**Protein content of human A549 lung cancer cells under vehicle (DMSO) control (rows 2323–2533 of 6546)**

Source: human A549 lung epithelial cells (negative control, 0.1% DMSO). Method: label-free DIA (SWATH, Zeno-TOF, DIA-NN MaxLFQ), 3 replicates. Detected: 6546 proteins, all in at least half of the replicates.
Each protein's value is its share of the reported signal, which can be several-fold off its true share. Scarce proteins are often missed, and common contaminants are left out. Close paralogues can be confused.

| rank | gene name | amount (ppm) |
| --- | --- | --- |
| 2323 | LARP4 | 61 |
| 2324 | PM20D2 | 61 |
| 2325 | MOB4 | 61 |
| 2326 | LRRFIP2 | 61 |
| 2327 | ZNF598 | 61 |
| 2328 | SWAP70 | 61 |
| 2329 | SCFD1 | 61 |
| 2330 | ACBD3 | 61 |
| 2331 | BCL2L1 | 61 |
| 2332 | ERLEC1 | 61 |
| 2333 | TATDN1 | 61 |
| 2334 | METTL16 | 61 |
| 2335 | AGTRAP | 61 |
| 2336 | TXLNA | 61 |
| 2337 | DDX41 | 61 |
| 2338 | SQLE | 61 |
| 2339 | MTR | 61 |
| 2340 | RPL23A | 61 |
| 2341 | NOL6 | 60 |
| 2342 | PMPCA | 60 |
| 2343 | MINPP1 | 60 |
| 2344 | DHX37 | 60 |
| 2345 | KLC2 | 60 |
| 2346 | HIP1 | 60 |
| 2347 | NUP54 | 60 |
| 2348 | SMARCD2 | 60 |
| 2349 | ZDHHC20 | 60 |
| 2350 | GMPR2 | 60 |
| 2351 | CUTC | 60 |
| 2352 | PEF1 | 60 |
| 2353 | MARCKS | 60 |
| 2354 | NDUFA12 | 60 |
| 2355 | CSNK2A2 | 60 |
| 2356 | CBR3 | 60 |
| 2357 | CDK5 | 60 |
| 2358 | HNRNPLL | 60 |
| 2359 | CYP2S1 | 60 |
| 2360 | MVD | 60 |
| 2361 | ADD1 | 60 |
| 2362 | GXYLT1 | 60 |
| 2363 | GABARAPL2 | 60 |
| 2364 | DDX20 | 59 |
| 2365 | MAP3K20 | 59 |
| 2366 | ATG3 | 59 |
| 2367 | ACOX1 | 59 |
| 2368 | GCA | 59 |
| 2369 | DCK | 59 |
| 2370 | UTP15 | 59 |
| 2371 | RELA | 59 |
| 2372 | FERMT2 | 59 |
| 2373 | UBXN7 | 59 |
| 2374 | KRR1 | 59 |
| 2375 | LZIC | 59 |
| 2376 | MIPEP | 59 |
| 2377 | SH2D4A | 59 |
| 2378 | DCUN1D1 | 59 |
| 2379 | MPI | 59 |
| 2380 | PLXNB2 | 59 |
| 2381 | AMPD2 | 59 |
| 2382 | TCOF1 | 59 |
| 2383 | AIFM2 | 59 |
| 2384 | LIMCH1 | 59 |
| 2385 | DUSP12 | 59 |
| 2386 | COG5 | 59 |
| 2387 | TBL1XR1 | 59 |
| 2388 | RIOX1 | 59 |
| 2389 | RAB3GAP1 | 59 |
| 2390 | SYMPK | 59 |
| 2391 | NFU1 | 59 |
| 2392 | ITGA6 | 58 |
| 2393 | ALDH16A1 | 58 |
| 2394 | ACY1 | 58 |
| 2395 | VPS36 | 58 |
| 2396 | PLD2 | 58 |
| 2397 | PRAF2 | 58 |
| 2398 | CNOT10 | 58 |
| 2399 | GALNT7 | 58 |
| 2400 | CDK9 | 58 |
| 2401 | TM9SF1 | 58 |
| 2402 | COPS7A | 58 |
| 2403 | ARFIP2 | 58 |
| 2404 | TPMT | 58 |
| 2405 | SMAP1 | 58 |
| 2406 | CMAS | 58 |
| 2407 | CCDC25 | 58 |
| 2408 | CLMN | 58 |
| 2409 | RPRD2 | 58 |
| 2410 | CDC42BPB | 58 |
| 2411 | GOLPH3 | 58 |
| 2412 | FIS1 | 58 |
| 2413 | CIT | 58 |
| 2414 | TRMT6 | 58 |
| 2415 | PPP2R5D | 58 |
| 2416 | ATRX | 58 |
| 2417 | RBM42 | 58 |
| 2418 | NOA1 | 58 |
| 2419 | RFK | 58 |
| 2420 | NDUFB3 | 58 |
| 2421 | SMCHD1 | 58 |
| 2422 | FAIM | 58 |
| 2423 | ATP13A1 | 58 |
| 2424 | TRA2A | 58 |
| 2425 | PUM1 | 58 |
| 2426 | WDR5 | 58 |
| 2427 | CASP7 | 58 |
| 2428 | SLC20A1 | 58 |
| 2429 | PWP1 | 58 |
| 2430 | SEC63 | 58 |
| 2431 | MARK2 | 58 |
| 2432 | CLU | 58 |
| 2433 | GTF3C1 | 57 |
| 2434 | DHFR | 57 |
| 2435 | CDK5RAP3 | 57 |
| 2436 | GPD1L | 57 |
| 2437 | NACC1 | 57 |
| 2438 | PTGES2 | 57 |
| 2439 | ATG7 | 57 |
| 2440 | KIF2A | 57 |
| 2441 | PPP4C | 57 |
| 2442 | RCC1L | 57 |
| 2443 | PLCD3 | 57 |
| 2444 | RIMOC1 | 57 |
| 2445 | CYBRD1 | 57 |
| 2446 | PNKP | 57 |
| 2447 | SLC4A2 | 57 |
| 2448 | PSMG1 | 57 |
| 2449 | TBCD | 57 |
| 2450 | UBE2T | 57 |
| 2451 | UAP1L1 | 57 |
| 2452 | LSM1 | 57 |
| 2453 | BCS1L | 57 |
| 2454 | INA | 57 |
| 2455 | SEL1L | 57 |
| 2456 | LIMS1 | 57 |
| 2457 | HMOX2 | 57 |
| 2458 | RPRD1B | 57 |
| 2459 | VPS13C | 56 |
| 2460 | SLC39A10 | 56 |
| 2461 | KCTD15 | 56 |
| 2462 | MAPK14 | 56 |
| 2463 | TK1 | 56 |
| 2464 | STAG2 | 56 |
| 2465 | PWP2 | 56 |
| 2466 | MRM3 | 56 |
| 2467 | TSPAN14 | 56 |
| 2468 | ELOB | 56 |
| 2469 | SCAF8 | 56 |
| 2470 | PSMB8 | 56 |
| 2471 | TAX1BP3 | 56 |
| 2472 | SUN2 | 56 |
| 2473 | RBX1 | 56 |
| 2474 | TMEM135 | 56 |
| 2475 | TMBIM6 | 56 |
| 2476 | PPM1F | 56 |
| 2477 | AACS | 56 |
| 2478 | NFS1 | 56 |
| 2479 | MALT1 | 56 |
| 2480 | DCTN4 | 56 |
| 2481 | POFUT1 | 56 |
| 2482 | TAP1 | 56 |
| 2483 | GOPC | 56 |
| 2484 | CASP8 | 56 |
| 2485 | SRPK1 | 56 |
| 2486 | CDC123 | 56 |
| 2487 | SLC23A2 | 55 |
| 2488 | TMEM30A | 55 |
| 2489 | LNPEP | 55 |
| 2490 | VAMP7 | 55 |
| 2491 | PRPF3 | 55 |
| 2492 | FMNL1 | 55 |
| 2493 | NSUN5 | 55 |
| 2494 | CREB1 | 55 |
| 2495 | BRD2 | 55 |
| 2496 | RTCA | 55 |
| 2497 | RNF20 | 55 |
| 2498 | MRPS6 | 55 |
| 2499 | UBE2G1 | 55 |
| 2500 | MAP2K4 | 55 |
| 2501 | ELAC2 | 55 |
| 2502 | TACC2 | 55 |
| 2503 | DIAPH2 | 55 |
| 2504 | ACADSB | 55 |
| 2505 | TXNRD2 | 55 |
| 2506 | EXOSC8 | 55 |
| 2507 | AFG2A | 55 |
| 2508 | TIMM22 | 55 |
| 2509 | ARMC1 | 55 |
| 2510 | MAPRE3 | 55 |
| 2511 | DBN1 | 55 |
| 2512 | DLG1 | 55 |
| 2513 | WASHC4 | 55 |
| 2514 | UBE3A | 55 |
| 2515 | NUP43 | 55 |
| 2516 | RDH13 | 55 |
| 2517 | HDDC2 | 55 |
| 2518 | ATAD1 | 55 |
| 2519 | TM7SF3 | 55 |
| 2520 | NDUFA5 | 55 |
| 2521 | CFAP298 | 55 |
| 2522 | NECAP2 | 54 |
| 2523 | FRK | 54 |
| 2524 | UBE2H | 54 |
| 2525 | NDUFB5 | 54 |
| 2526 | ELP2 | 54 |
| 2527 | ERBIN | 54 |
| 2528 | EXOSC7 | 54 |
| 2529 | SLC67A1 | 54 |
| 2530 | SEPTIN8 | 54 |
| 2531 | TPP2 | 54 |
| 2532 | RBM26 | 54 |
| 2533 | BDH2 | 54 |